Title: NUP42 (Nucleoporin NUP42) in Saccharomyces cerevisiae

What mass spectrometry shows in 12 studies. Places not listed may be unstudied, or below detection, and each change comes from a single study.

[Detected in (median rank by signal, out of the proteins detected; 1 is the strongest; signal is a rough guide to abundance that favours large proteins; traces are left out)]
cultured cells — #2200 of 3600 (6 studies, 920 to 2800)

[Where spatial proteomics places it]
nuclear envelope — yeast cells

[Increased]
atg13 pho81 double deletion vs wild type, both under phosphate starvation, in Saccharomyces cerevisiae W303-derived yeast cells: quantified only in double KO P-starved (n=3)
prior heat shock vs no heat shock, 1 h glucose starvation, in haploid Saccharomyces cerevisiae cells grown in SCD medium: 2× (n=4)

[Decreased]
37 °C vs 23 °C in wild type, in mitochondria isolated from Saccharomyces cerevisiae YPH499 cells: 1.7× (n=4)

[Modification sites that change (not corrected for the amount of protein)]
S137 phosphorylation (P49686): rapamycin for 1 h vs untreated, in npr1 deletion cells, in Saccharomyces cerevisiae cells grown in synthetic dextrose complete medium: 2.2× lower (n=3)
S137 phosphorylation (P49686): nitrogen starvation vs exponential growth, wild type, in Saccharomyces cerevisiae wild-type cells grown in synthetic dextrose complete medium: 2× lower (n=6)
S245 phosphorylation (P49686): nitrogen starvation vs exponential growth, wild type, in Saccharomyces cerevisiae wild-type cells grown in synthetic dextrose complete medium: 1.7× lower (n=6)